DDX46, ATP-dependent RNA helicase, Gallus gallus [E1BSC0]

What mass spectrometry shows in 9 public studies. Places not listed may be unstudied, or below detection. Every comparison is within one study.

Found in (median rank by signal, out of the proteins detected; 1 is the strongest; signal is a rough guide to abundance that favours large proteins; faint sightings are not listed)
• bursa of Fabricius (Gallus gallus with Reticuloendotheliosis virus); rank 110 of 5600 (1 study)
• midbrain; rank 660 of 5800 (1 study)
• DT40 cells; rank 680 of 5100 (2 studies, 600 to 760)
• chondrogenic micromass culture; rank 1200 of 5900 (1 study)
• embryonic fibroblasts; rank 810 of 2300 (1 study)
• brain; rank 1800 of 6300 (1 study)
• liver; rank 2600 of 5300 (1 study)

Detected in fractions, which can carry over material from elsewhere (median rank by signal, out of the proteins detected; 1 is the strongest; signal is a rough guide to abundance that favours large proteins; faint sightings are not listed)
• DT40 cells, chromatin; rank 150 of 4200 (1 study)

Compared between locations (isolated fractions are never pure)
• Gallus gallus embryo cells; migrasomes (collagen) vs cell body: 2.4-fold lower (n=3)
• Gallus gallus embryo cells; migrasomes (trypsin) vs cell body: 2.3-fold lower (n=2)